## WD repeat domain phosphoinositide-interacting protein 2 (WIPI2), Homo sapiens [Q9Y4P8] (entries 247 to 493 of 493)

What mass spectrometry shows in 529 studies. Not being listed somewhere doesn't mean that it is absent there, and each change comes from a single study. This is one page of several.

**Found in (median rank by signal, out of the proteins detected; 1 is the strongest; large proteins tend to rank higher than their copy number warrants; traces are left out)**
  iPSC-derived macrophages; #3900 of 7200 (2 studies, 3100 to 4700)
  cardiac endothelial cells; #4300 of 8400 (1 study)
  pancreatic tumor; #4200 of 8200 (2 studies, 3800 to 4600)
  HFFF2 cells (Homo sapiens with Human betaherpesvirus 5); #3900 of 6800 (1 study)
  AML cells; #3500 of 5700 (3 studies, 3000 to 3800)
  dermal microvascular endothelial cells; #3800 of 6700 (2 studies, 2900 to 4800)
  Panc-1 cells; #3900 of 6800 (4 studies, 2400 to 4200)
  liver; #3600 of 5700 (4 studies, 2700 to 4200)
  telencephalic organoids; #3600 of 5900 (1 study)
  NB4 cells; #3700 of 6000 (1 study)
  cholangiocytes; #4100 of 7500 (1 study)
  pancreas; #3800 of 6300 (2 studies, 3300 to 4300)
  synovial fibroblasts; #3700 of 6000 (1 study)
  bone marrow mesenchymal stem cells; #4000 of 7100 (1 study)
  BT-549 cells; #4100 of 7200 (2 studies, 3500 to 4700)
  proximal tubular epithelial cells; #3800 of 6400 (1 study)
  luminal progenitor cells; #3700 of 5800 (1 study)
  liver endothelial cells; #4400 of 8400 (1 study)
  HCT116 cells; #4100 of 7300 (10 studies, middle half 3700 to 4700)
  Huh7 cells; #4400 of 8200 (5 studies, 3700 to 6900)
  iPSC-derived midbrain progenitor cells; #3900 of 6700 (1 study)
  MDA-MB-231 cells; #3900 of 6400 (11 studies, middle half 2900 to 4500)
  Mono-Mac-6 cells; #3700 of 6000 (1 study)
  H460 cells; #3900 of 6500 (1 study)
  Capan-2 cells; #3400 of 4900 (1 study)
  head and neck squamous cell carcinoma tumor; #4700 of 9200 (1 study)
  iPSC-derived cardiomyocytes; #3900 of 6500 (3 studies, 3900 to 6000)
  lung endothelial cells; #4500 of 8500 (1 study)
  Ramos cells; #4000 of 6600 (1 study)
  RKO cells; #3900 of 6500 (4 studies, 2300 to 4700)
  iPSC-derived endothelial cells; #4000 of 6700 (1 study)
  K029A cells; #4000 of 6600 (1 study)
  U-87 MG cells; #4400 of 7900 (2 studies, 4300 to 4400)
  pleura; #3700 of 5500 (1 study)
  hTERT RPE-1 cells; #4400 of 7800 (2 studies, 4300 to 4400)
  fibroblasts (Homo sapiens with human cytomegalovirus); #4000 of 6600 (1 study)
  kidney endothelial cells; #4600 of 8500 (1 study)
  U-937 cells; #4000 of 6400 (3 studies, 2800 to 4200)
  giant cell tumor of bone cells; #4200 of 7000 (1 study)
  H1299 cells; #4300 of 7500 (2 studies, 3400 to 5300)
  RC-K8 cells; #4400 of 7800 (1 study)
  LNCaP AI cells; #4100 of 6700 (1 study)
  MCF10A cells; #4300 of 7300 (4 studies, 3300 to 4900)
  KBM-7 cells; #4400 of 7500 (1 study)
  BE(2)-C cells; #4400 of 7400 (1 study)
  vertebra; #3800 of 5700 (1 study)
  differentiated neural progenitor cells; #3900 of 5900 (1 study)
  Kasumi-1 cells; #3900 of 5900 (1 study)
  H441 cells; #4500 of 7700 (2 studies, 4000 to 5000)
  WM239A cells; #4300 of 7200 (1 study)
  aortic endothelial cells; #4800 of 8600 (1 study)
  GAMG cells; #4300 of 7000 (2 studies)
  lymphoma cell lines; #4900 of 9100 (1 study)
  Ewing sarcoma cells; #4400 of 7300 (1 study)
  exocrine pancreas; #4200 of 6700 (1 study)
  lung; #4000 of 5800 (3 studies, 3100 to 4600)
  MelJuSo cells; #4200 of 6700 (1 study)
  OCI-AML2 cells; #4100 of 6100 (1 study)
  stem cell-derived cerebral organoids; #3900 of 5600 (1 study)
  bone marrow mesenchymal stromal cells; #4000 of 5800 (1 study)
  skin tumor; #4200 of 6500 (1 study)
  LPS141 cells; #4800 of 8200 (1 study)
  OCI-AML5 cells; #4000 of 5900 (1 study)
  hepatic stellate cells; #4200 of 6400 (1 study)
  A549 cells; #4500 of 7300 (11 studies, middle half 4200 to 4900)
  HaCaT cells; #5000 of 9000 (2 studies, 5000 to 5100)
  mobilized peripheral blood CD34+ cells; #4900 of 8300 (1 study)
  OPM-2 cells; #4800 of 8100 (1 study)
  myocardium; #4100 of 6000 (1 study)
  UT-7 cells; #4100 of 5900 (1 study)
  MEL202 R625G-DEG cells; #4800 of 7900 (1 study)
  induced pluripotent stem cells; #4800 of 7800 (8 studies, middle half 4000 to 5300)
  iPSC-derived microglia; #4400 of 6700 (2 studies, 4100 to 4700)
  brain endothelial cells; #5000 of 8500 (1 study)
  THP-1 macrophages (Homo sapiens with Vaccinia virus); #4600 of 7200 (1 study)
  EA.hy926 cells; #4800 of 7900 (2 studies, 3800 to 5900)
  A549 cells (Homo sapiens with Simian adenovirus Y25 with Severe acute respiratory syndrome coronavirus 2); #4300 of 6400 (1 study)
  KG-1 cells; #4200 of 6000 (1 study)
  RCC4 cells; #4300 of 6300 (1 study)
  T-REx-293 cells; #4600 of 7100 (2 studies, 3200 to 6000)
  BLM cells; #4800 of 7700 (1 study)
  colon goblet cells; #4500 of 6800 (1 study)
  cardiac organoids; #4400 of 6600 (1 study)
  breast; #4700 of 7300 (1 study)
  HFFF-TERT fibroblasts (Homo sapiens with human cytomegalovirus); #4700 of 7300 (1 study)
  neural stem cells; #5000 of 8400 (2 studies, 3300 to 6700)
  HAP1 cells; #4700 of 7400 (6 studies, 4100 to 5100)
  mammary xenograft tumor (Homo sapiens with Mus musculus); #5000 of 8100 (1 study)
  kidney tubular epithelial cells; #5300 of 9200 (1 study)
  A549-ACE2 cells (Homo sapiens with Severe acute respiratory syndrome coronavirus 2); #4400 of 6300 (1 study)
  A431 cells; #4900 of 7900 (1 study)
  NCI-H2030 cells; #4900 of 7900 (1 study)
  pericytes (Homo sapiens with Severe acute respiratory syndrome coronavirus 2); #4500 of 6500 (1 study)
  GP2d cells; #4600 of 6700 (1 study)
  DLD-1 cells; #5300 of 8900 (3 studies, 4100 to 6300)
  OV81.2 cells; #4800 of 7200 (1 study)
  hESC-derived organoids; #4800 of 7200 (1 study)
  LM2 cells; #4800 of 7100 (1 study)
  SK-MEL-2 cells; #5100 of 8000 (1 study)
  SW1463 cells; #5300 of 8600 (1 study)
  liver metastasis; #4800 of 7000 (1 study)
  gastric cancer cell lines; #5000 of 7500 (1 study)
  HepG2 cells; #5300 of 8400 (4 studies, 4900 to 5700)
  leukemic stem/progenitor cells; #5100 of 7800 (1 study)
  cancer cell lines; #5000 of 7300 (1 study)
  SK-MEL-147 cells; #5300 of 8000 (1 study)
  LS1034 cells; #5200 of 7900 (1 study)
  JJN-3 cells; #5500 of 8400 (1 study)
  cultured cancer cells; #5700 of 8300 (1 study)
  PSN1 cells; #6200 of 8900 (1 study)

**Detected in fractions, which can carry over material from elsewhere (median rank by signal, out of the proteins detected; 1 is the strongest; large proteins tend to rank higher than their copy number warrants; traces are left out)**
  MDA-MB-231 cells, mitochondria; #86 of 2100 (1 study)
  T47D cells, mitochondria; #200 of 2100 (1 study)
  MCF-12F cells, mitochondria; #280 of 2100 (1 study)
  cerebral cortex, sarkosyl-insoluble fraction; #300 of 1800 (1 study)
  P493-6 cells, membranes; #500 of 2700 (1 study)
  angular gyrus, sarkosyl-insoluble fraction; #850 of 7500 (1 study)
  frontal cortex, sarkosyl-insoluble fraction; #500 of 2100 (1 study)
  cerebral cortex, synaptoneurosomes; #1200 of 5400 (1 study)

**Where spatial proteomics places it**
  cytosol (UniProt gives preautophagosomal structure membrane); U2OS cells, HEK293 cells
  cytosol, including cytoskeleton (UniProt gives preautophagosomal structure membrane); MCF7 cells

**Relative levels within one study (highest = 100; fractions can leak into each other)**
  MDA-MB-157 cells 100, BT-20 cells 78, T47D cells 71, HCC1419 cells 68, down to CAL-51 cells 44
  SK-MEL-3 cells 100, G-361 cells 85, A375 cells 70, RPMI-7951 cells 49, down to SH-4 cells 45
  COR-L24 cells 100, TT cells 44, KYSE-270 cells 33, SU.86.86 cells 9
  Hep3B cells 100, SNU-387 cells 58, SNU-182 cells 57, PH5CH hepatocytes 56, down to PLC/PRF/5 cells 7
  NCI-H1975 cells 100, MCF7 cells 89, K562 cells 85, LPS141 cells 67, down to SK-MEL-147 cells 45
  PANC-1 cells 100, HPAC cells 93, MIA PaCa-2 cells 75, Panc 10.05 cells 68, down to AsPC-1 cells 53
  U2OS cells 100, Jurkat cells 76, HEK293 cells 70, MCF7 cells 68, down to A549 cells 9
  Hep3B cells 100, SNU-387 cells 58, SNU-182 cells 57, PH5CH cells 56, down to PLC/PRF/5 cells 7
  MDA-MB-231 cells mitochondria 100, T47D cells mitochondria 37, MCF-12F cells mitochondria 15
  MOLM-16 cells 100, NOMO-1 cells 64, K562 cells 45

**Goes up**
  22Rv1 prostate cancer cells vs benign RWPE-1 cells, both in MEM [human 22Rv1 prostate cancer cells vs human RWPE-1 benign prostate epithelial cells]: 1.6× (n=3)
  gemcitabine (20 nM, 24 h) vs untreated [human A375 melanoma cells]: 1.7× (n=3)
  SARS-CoV-2 infection (24 h) vs mock [human Calu-3 cells]: 1.7× (n=3)
  day 43 vs day 0 of differentiation [human cerebral organoids derived from stem cells]: 1.3× (n=4)
  day 70 vs day 0 of differentiation [human cerebral organoids derived from stem cells]: 1.9× (n=4)
  day 120 vs day 0 of differentiation [human cerebral organoids derived from stem cells]: 2× (n=4)
  cortical organoids (IDMA medium) vs undifferentiated iPSCs [10-week cortical organoids differentiated from human induced pluripotent stem cells vs human induced pluripotent stem cells (UCLiOO017-A-1 line)]: 3.6× (n=3)
  cortical organoids (BrainPhys medium) vs undifferentiated iPSCs [10-week cortical organoids differentiated from human induced pluripotent stem cells vs human induced pluripotent stem cells (UCLiOO017-A-1 line)]: 4.1× (n=3)
  Torin vs DMSO [cultured human cells (FamC set)]: 1.4× (n=4)
  14 days of differentiation (PBS) vs undifferentiated [human neural stem cells differentiated in culture for 14 days vs human neural stem cells in culture]: 1.7× (n=3)
  SBDS siRNA vs AllStars control siRNA [embryoid bodies differentiated from human hi12 iPSCs]: 1.7× (n=3)
  orthochromatic stage vs polychromatophilic stage [FACS-sorted erythroid cells from in vitro differentiation of human CD34+ hematopoietic stem and progenitor cells]: 1.5× (n=4)
  ionizing radiation-induced senescence vs proliferating cells [human hTERT RPE-1 retinal pigment epithelial cells]: 1.9× (n=4)
  Ngn2-induced neurons (18 days) vs hiPSCs [human hiPSC-derived Ngn2-induced neurons vs human hiPSCs]: 3.5× (n=2)
  day 1 vs day 0 of neuronal differentiation [H9 human embryonic stem cells differentiating into induced neurons by NGN2 induction]: 1.4× (n=2)
  day 2 vs day 0 of neuronal differentiation [H9 human embryonic stem cells differentiating into induced neurons by NGN2 induction]: 1.8× (n=2)
  day 4 vs day 0 of neuronal differentiation [H9 human embryonic stem cells differentiating into induced neurons by NGN2 induction]: 1.9× (n=2)
  day 6 vs day 0 of neuronal differentiation [H9 human embryonic stem cells differentiating into induced neurons by NGN2 induction]: 2× (n=2); this study has 3 more such comparisons
  day 7 of neuronal induction vs undifferentiated iPSCs [human iPSC-derived cells carrying doxycycline-inducible NGN2, cultured feeder-free]: 3.5× (n=3)
  day 14 of neuronal induction vs undifferentiated iPSCs [human iPSC-derived cells carrying doxycycline-inducible NGN2, cultured feeder-free]: 3.6× (n=3)
  passage 0 vs day 17 of differentiation [human induced pluripotent stem cells differentiated into keratinocytes in culture]: 2× (n=5)
  day 7 of neuronal differentiation vs undifferentiated iPSCs [human KOLF2.1J iPSCs differentiated into neurons in culture]: 2× (n=5)
  day 21 of neuronal differentiation vs undifferentiated iPSCs [human KOLF2.1J iPSCs differentiated into neurons in culture]: 1.6× (n=5)
  day 28 of neuronal differentiation vs undifferentiated iPSCs [human KOLF2.1J iPSCs differentiated into neurons in culture]: 1.5× (n=5)
  ATP6V1E1 knockdown vs non-targeting control [lysosomes isolated by Lyso-IP from human K562 CRISPRi cells (total lysosomal extract)]: 2.1× (n=3)
  day 34 vs day 22 of differentiation [kidney organoids differentiated from human induced pluripotent stem cells]: 1.8× (n=3)
  day 15 of differentiation vs day 0, wild type [human LUHMES cells differentiated towards neurons in culture]: 4× (n=3)
  palbociclib (7 days) vs DMSO, in serum-containing medium [human MDA-MB-231 breast cancer cells]: 1.5× (n=2)
  palbociclib (7 days) vs DMSO, serum-free medium for the last 24 h [human MDA-MB-231 breast cancer cells]: 1.4× (n=3)
  doxycycline-induced EWSR1-FLI1 knockdown vs untreated [human MHH-ES-1 Ewing sarcoma cells with doxycycline-inducible EWSR1-FLI1 shRNA]: 1.7× (n=3)
  PC3 prostate cancer cells vs benign RWPE-1 cells, both in MEM [human PC3 prostate cancer cells vs human RWPE-1 benign prostate epithelial cells]: 2.9× (n=3)
  doxycycline-induced EWSR1-FLI1 knockdown vs untreated [human RD-ES Ewing sarcoma cells with doxycycline-inducible EWSR1-FLI1 shRNA]: 1.7× (n=3)
  day 3 vs day 0 of neuronal induction, 2D culture [human ReNcell neural stem cells differentiated into neurons]: 1.6× (n=2)
  day 8 vs day 0 of neuronal induction, 2D culture [human ReNcell neural stem cells differentiated into neurons]: 1.9× (n=2)
  day 18 vs day 0 of neuronal induction, 2D culture [human ReNcell neural stem cells differentiated into neurons]: 1.6× (n=2)
  day 8 vs day 0 of neuronal induction, 3D culture [human ReNcell neural stem cells differentiated into neurons]: 1.4× (n=2)
  day 18 vs day 0 of neuronal induction, 3D culture [human ReNcell neural stem cells differentiated into neurons]: 1.6× (n=2)
  differentiated vs undifferentiated, wild type [human SH-SY5Y neuroblastoma cells]: 1.6× (n=3)
  heterozygous USP7 knockout vs wild type, undifferentiated [human SH-SY5Y neuroblastoma cells]: 2.4× (n=3)
  8 days vs 0 min of differentiation [human pluripotent stem cells differentiating into cerebral organoids]: 1.3× (n=4)
  MZ1-resistant vs parental [human SUM159 breast cancer cells]: 1.9× (n=4)
  MVA infection (12 h) vs mock-infected (12 h) [PMA-differentiated human THP-1 macrophages]: 1.5× (n=2)
  MVA infection with cytosine arabinoside (12 h) vs mock-infected (12 h) [PMA-differentiated human THP-1 macrophages]: 1.5× (n=2)

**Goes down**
  EBV infection (2 days) vs uninfected [primary B cells isolated from human peripheral blood and cultured]: 1.5× (n=3)
  EBV infection (4 days) vs uninfected [primary B cells isolated from human peripheral blood and cultured]: 1.7× (n=3)
  EBV infection (7 days) vs uninfected [primary B cells isolated from human peripheral blood and cultured]: 1.5× (n=3)
  EBV infection (14 days) vs uninfected [primary B cells isolated from human peripheral blood and cultured]: 1.4× (n=3)
  triple-negative breast tumor vs matched adjacent non-tumor tissue [surgically resected breast tissue from patients with triple-negative breast cancer]: 2.3× (n=9)
  cPDS vs untreated [human HEK293T cells]: 1.6× (n=5)
  MG132 vs DMSO in complete medium [human HEK293T cells]: 2× (n=4)
  MG132 vs DMSO in cysteine-free medium [human HEK293T cells]: 1.9× (n=4)
  14 days on 2D polystyrene vs day 0 [CD34-positive hematopoietic stem cells from mobilized peripheral blood of healthy donors, expanded in vitro]: 1.6× (n=4)
  iPSC 201B7 vs parental dermal fibroblasts [human induced pluripotent stem cells 201B7 vs human dermal fibroblasts HDF1388 in culture]: 1.7× (n=3)
  day 7 of differentiation vs day 0 iPSCs [human Ff-I01 iPSCs differentiated into hepatocyte-like cells in 2D culture]: 1.5× (n=3)
  day 9 of differentiation vs day 0 iPSCs [human Ff-I01 iPSCs differentiated into hepatocyte-like cells in 2D culture]: 1.4× (n=3)
  day 11 of differentiation vs day 0 iPSCs [human Ff-I01 iPSCs differentiated into hepatocyte-like cells in 2D culture]: 1.7× (n=3)
  day 13 of differentiation vs day 0 iPSCs [human Ff-I01 iPSCs differentiated into hepatocyte-like cells in 2D culture]: 2.1× (n=3)
  day 17 of differentiation vs day 0 iPSCs [human Ff-I01 iPSCs differentiated into hepatocyte-like cells in 2D culture]: 3× (n=2)
  differentiation day 3 (72 h) vs proliferating myoblasts (day -1) [immortalized human KM155C25 skeletal muscle satellite cells]: 1.4× (n=3)
  differentiation day 4 (96 h) vs proliferating myoblasts (day -1) [immortalized human KM155C25 skeletal muscle satellite cells]: 1.3× (n=3)
  hepatocellular carcinoma tumor vs adjacent non-tumorous liver [immune cell-depleted cell pellets (tumor, hepatocyte and stromal cells) from liver tissue of patients with hepatocellular carcinoma]: 1.8× (n=29)

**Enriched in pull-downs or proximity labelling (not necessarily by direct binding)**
  CAR-BirA BioID vs control construct [streptavidin pull-downs from human 16HBE bronchial epithelial cells]: 5.3× (n=4)
  BirA*-TLK2 pull-down vs BirA* alone [streptavidin pull-downs of biotinylated proteins from human AD-293 cells transiently expressing BirA* fusions, grown with biotin]: 2.4× (n=9)
  BirA-ADAR1 p150 vs BirA-GFP, untreated [BioID proximity-labeling pull-downs from human Flp-In T-REx 293 cells]: quantified only in p150 untreated (n=3)
  BirA-ADAR1 p150 vs BirA-GFP, both interferon alpha 2a treated [BioID proximity-labeling pull-downs from human Flp-In T-REx 293 cells]: quantified only in p150 IFN (n=3)
  BirA*-FLAG-HDLBP induced (doxycycline) vs uninduced, both with biotin [streptavidin pull-downs of biotinylated proteins from human HEK293 Flp-In T-REx cells carrying BirA*-FLAG-HDLBP]: quantified only in HDLBP BioID (n=2)
  RNPS1 C-terminal deletion-TurboID vs NLS-TurboID control [streptavidin pull-downs of biotinylated proteins from human HEK293 Flp-In T-REx cells expressing FLAG-TurboID constructs]: quantified only in RNPS1 DelC (n=4)
  TurboID-SCAPER pull-down vs untagged cells, both with combretastatin A4 [streptavidin pull-downs of biotinylated proteins from human Flp-In T-REx HEK293 cells]: 7× (n=2)
  EHMT2-BirA*Flag pull-down vs BirA*Flag alone [streptavidin pull-downs from human HEK293 cells]: 5.9× (n=3)
  HA-miniTurboID-DPP9 pull-down vs DPP9 knockout cells without bait [streptavidin pull-downs of biotinylated proteins from human HEK293 DPP9 knockout Flp-In T-REx cells]: quantified only in mTB-DPP9 bait (n=3)
  PSMC2-BirA* pull-down vs BirA* alone [streptavidin pull-downs from human HEK293T (Flp-In T-REx 293) cells with tetracycline-induced expression of the biotin ligase BirA*, grown with biotin]: 4.5× (n=4)
  TRMT112-BirA* pull-down vs BirA* alone [BioID streptavidin pull-downs from human HEK293T cells]: 2.6× (n=5)
  BirA-YAP pull-down vs BirA empty [streptavidin BioID pull-downs from human LX-2 hepatic stellate cells]: 3× (n=3)
  BirA-TAZ pull-down vs BirA empty [streptavidin BioID pull-downs from human LX-2 hepatic stellate cells]: 3.7× (n=3)
  IFNAR1-TurboID vs Lyn11-GFP-TurboID, both with IFN-α2 for 60 min [streptavidin pull-downs of biotinylated proteins from human MRC-5/hTERT lung fibroblasts expressing TurboID fusions]: 2.7× (n=3)
  IFNAR2-TurboID vs Lyn11-GFP-TurboID, no IFN-α2 [streptavidin pull-downs of biotinylated proteins from human MRC-5/hTERT lung fibroblasts expressing TurboID fusions]: 9.5× (n=3)
  IFNAR2-TurboID vs Lyn11-GFP-TurboID, both with IFN-α2 for 20 min [streptavidin pull-downs of biotinylated proteins from human MRC-5/hTERT lung fibroblasts expressing TurboID fusions]: 9.4× (n=3)
  IFNAR2-TurboID vs Lyn11-GFP-TurboID, both with IFN-α2 for 60 min [streptavidin pull-downs of biotinylated proteins from human MRC-5/hTERT lung fibroblasts expressing TurboID fusions]: 4.8× (n=3)
  BirA-KINDLIN3 vs wild type, both with biotin [streptavidin pull-downs from human NB4 promyelocytic leukemia cells differentiated with ATRA for 7 days]: quantified only in BirA-KINDLIN3 + biotin (n=3)
  673A-Ald probe pull-down vs DMSO no-probe control [streptavidin pull-downs from human cells with doxycycline-induced NRAS Q61R expression after 14 days of senescence induction]: quantified only in 673A-Ald probe (n=4)
  673A-MA probe pull-down vs DMSO no-probe control [streptavidin pull-downs from human cells with doxycycline-induced NRAS Q61R expression after 14 days of senescence induction]: quantified only in 673A-MA probe (n=4)
  APEX2-LC3B pull-down vs APEX2 alone [streptavidin pull-downs from VPS37A knockout human U-2 OS cells expressing FLAG-APEX2, starved for 90 min]: 20× (n=3)

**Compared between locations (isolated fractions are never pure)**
  density fraction 4 (endo-lysosomal-enriched EVs) vs fraction 1 (plasma membrane-enriched EVs) [extracellular vesicles isolated by density gradient from postmortem brain tissue of individuals with Alzheimer's disease]: 2.9× lower (n=8)
  density fraction 8 vs fraction 1 [extracellular vesicles isolated by density gradient from postmortem brain tissue of individuals with Alzheimer's disease]: 2.3× lower (n=5)
  nucleus vs cytosol, resting cells [Homo sapiens CD4+ T cells]: 3.5× lower (n=3)
  membrane/organelle fraction vs cytosol, resting cells [Homo sapiens CD4+ T cells]: 1.7× lower (n=3)
  isolated cerebral vessels vs bulk cortical tissue [cortical brain tissue of healthy adult humans]: 3.1× lower (n=4)
  fibroblasts vs iPSCs [Homo sapiens]: 1.4× higher (n=3)
  HepG2 cells vs PH5CH hepatocytes [Homo sapiens]: 3.1× lower (n=3)
  HLE cells vs PH5CH hepatocytes [Homo sapiens]: 3.6× lower (n=3)
  HUVECs vs iPSCs [Homo sapiens]: 3.1× higher (n=3)
  100,000 g pellet vs 10,000 g pellet [extracellular vesicles from conditioned medium of human Jurkat cells]: 2.5× lower (n=3)

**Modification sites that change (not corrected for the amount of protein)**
  K223 acetylation (Q9Y4P8): KANSL2 knockout vs wild type [human JJN3 multiple myeloma cells]: 1.5× lower (n=4)
  S388 phosphorylation (Q9Y4P8): HBSS starvation (1 h) vs fed DMEM [human A549 cells]: 3.3× higher (n=6)
  S388 phosphorylation (Q9Y4P8): MRTX1257 (24 h) vs DMSO [human NCI-H358 lung cancer cells]: 3.1× higher (n=4)
  S388 phosphorylation (Q9Y4P8): MRTX1257 (24 h) vs DMSO [human MIA PaCa-2 pancreatic cancer cells]: 1.4× higher (n=4)
  S388 phosphorylation (Q9Y4P8): 2 µM rosiglitazone vs solvent control [differentiated human SGBS adipocytes at day 12]: 12× higher (n=4)
  S388 phosphorylation (Q9Y4P8): differentiated adipocytes (solvent) vs preadipocytes [differentiated human SGBS adipocytes at day 12 vs human SGBS preadipocytes]: quantified only in solvent (n=4)
  S388 phosphorylation (Q9Y4P8): MRTX1257 (24 h) vs DMSO [human SW837 colorectal cancer cells]: 2.6× higher (n=4)
  S390 phosphorylation (Q9Y4P8): 2 µM rosiglitazone vs solvent control [differentiated human SGBS adipocytes at day 12]: 11× higher (n=4)
  S413 phosphorylation (Q9Y4P8): 10% serum (10 min) vs untreated [human cardiac myocytes (HCM) in culture]: 2× higher (n=4)
  S413 phosphorylation (Q9Y4P8): VEGFA (5 min) vs untreated [human coronary artery endothelial cells in culture]: 1.7× higher (n=4)
  S413 phosphorylation (Q9Y4P8): VEGFA (15 min) vs untreated [human coronary artery endothelial cells in culture]: 2.3× higher (n=4)
  S413 phosphorylation (Q9Y4P8): 10% serum (10 min) vs untreated [human DLD-1 cells]: 1.5× higher (n=4)
  S413 phosphorylation (Q9Y4P8): 10% serum (10 min) vs untreated [human HaCaT cells]: 710× higher (n=4)
  S413 phosphorylation (Q9Y4P8): 10% serum (10 min) vs untreated [human ML-1 cells]: 1.7× higher (n=4)
  S413 phosphorylation (Q9Y4P8): lapatinib (24 h) vs DMSO [human OE19 oesophageal adenocarcinoma cells]: 2.4× lower (n=3)
  S413 phosphorylation (Q9Y4P8): DYRK1A(WT)-SFB overexpression vs parental [human RPE-1 retinal pigment epithelial cells]: 1.3× lower (n=4)
  S413 phosphorylation (Q9Y4P8): differentiated adipocytes (solvent) vs preadipocytes [differentiated human SGBS adipocytes at day 12 vs human SGBS preadipocytes]: quantified only in preadipocytes (n=4)
  S413 phosphorylation (Q9Y4P8): SCF (8 min) vs untreated [human skin-derived mast cells cultured from skin]: 5.1× higher (n=3)
  S413 phosphorylation (Q9Y4P8): SCF (30 min) vs untreated [human skin-derived mast cells cultured from skin]: 5.1× higher (n=3)
  S413 phosphorylation (Q9Y4P8): SCF (8 min) vs untreated [human skin-derived mast cells cultured from foreskin tissue]: 5.1× higher (n=3)
  S413 phosphorylation (Q9Y4P8): SCF (30 min) vs untreated [human skin-derived mast cells cultured from foreskin tissue]: 5.1× higher (n=3)
  S413 phosphorylation (Q9Y4P8): 4 days vs 0 min of differentiation [human pluripotent stem cells differentiating into cerebral organoids]: 1.6× higher (n=4)
  S413 phosphorylation (Q9Y4P8): 8 days vs 0 min of differentiation [human pluripotent stem cells differentiating into cerebral organoids]: 1.9× higher (n=4)
  S413 phosphorylation (Q9Y4P8): MRTX1257 (24 h) vs DMSO [human SW837 colorectal cancer cells]: 1.3× lower (n=4)
  Y305 phosphorylation (Q9Y4P8): 10% serum (10 min) vs untreated [human BT-474 cells]: 4.1× higher (n=4)